Rattus norvegicus Slc39a14 – Metal cation symporter ZIP14 [D3ZZM0]

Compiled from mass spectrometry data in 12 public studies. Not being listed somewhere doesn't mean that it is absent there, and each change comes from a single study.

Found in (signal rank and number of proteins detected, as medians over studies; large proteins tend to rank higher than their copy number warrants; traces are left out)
- bone marrow mesenchymal stromal cells — rank 2200 of 7300 (1 study)
- biotube graft — rank 1100 of 1600 (1 study)
- liver — rank 1800 of 4100 (3 studies, 1800 to 3800)
- heart — rank 3000 of 6700 (1 study)
- cardiomyocytes — rank 3300 of 5500 (1 study)
- cultured neuronal cells — rank 4200 of 6300 (1 study)
- INS-1E cells — rank 5400 of 10000 (1 study)

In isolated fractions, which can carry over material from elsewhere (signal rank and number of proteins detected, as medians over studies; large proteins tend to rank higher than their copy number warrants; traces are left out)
- cortical neurons, cell surface — rank 200 of 830 (1 study)

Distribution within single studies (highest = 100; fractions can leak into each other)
- fractions of INS-1E cells: membranes 100, nucleus 46, whole 42

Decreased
- angiotumoroid (tumor cells plus microvascular fragments) vs microvascular fragment spheroid, in angiotumoroids of primary rat breast tumor cells co-cultured with adipose-derived microvascular fragments in low-attachment culture vs spheroids of rat adipose-derived microvascular fragments grown in low-attachment culture: 1.8× (n=4)
- 3 days of differentiation vs undifferentiated myoblasts, in membrane-enriched fraction of rat L6 myoblast cell line differentiated into myotubes: 1.7× (n=3)
- 7-day myotubes vs undifferentiated myoblasts, in membrane-enriched fraction of rat L6 myoblast cell line differentiated into myotubes: 2× (n=3)

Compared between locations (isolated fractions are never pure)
- membrane fraction vs total lysate, in Rattus norvegicus INS-1E cells: 1.9× higher (n=3)